**Caenorhabditis elegans sut-2 – Zinc finger CCCH domain-containing protein 14**

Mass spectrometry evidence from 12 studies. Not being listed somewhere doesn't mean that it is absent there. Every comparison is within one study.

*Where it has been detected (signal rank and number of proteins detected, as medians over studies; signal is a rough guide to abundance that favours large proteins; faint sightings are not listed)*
- gonad: rank 1500 of 2500 (1 study)
- whole animal: rank 2400 of 5000 (3 studies, 1800 to 2700)
- whole organism: rank 2600 of 4800 (4 studies, 1800 to 3100)
- whole body: rank 2900 of 5300 (2 studies, 2700 to 3000)
- young adult: rank 3000 of 5400 (1 study)
- L4 larva: rank 3800 of 6000 (1 study)

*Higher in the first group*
- UV-B (60 mJ/cm2, 6 h) vs mock treatment [whole L1 larvae of Caenorhabditis elegans lin-52(n771) mutants]: 1.5x (n=5)

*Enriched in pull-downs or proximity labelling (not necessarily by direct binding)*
- UV-crosslinked vs non-crosslinked oligo(dT) capture, wild type [oligo(dT) pull-downs from young adult wild-type Caenorhabditis elegans worms]: 85x (n=2)
- UV-crosslinked vs non-crosslinked oligo(dT) capture, vhl-1(ok161) mutant [oligo(dT) pull-downs from young adult vhl-1(ok161) mutant Caenorhabditis elegans worms]: 18x (n=2)

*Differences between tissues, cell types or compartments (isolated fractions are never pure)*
- gonad vs intestine, tissue pooled from five worms [Caenorhabditis elegans]: 13x higher (n=4)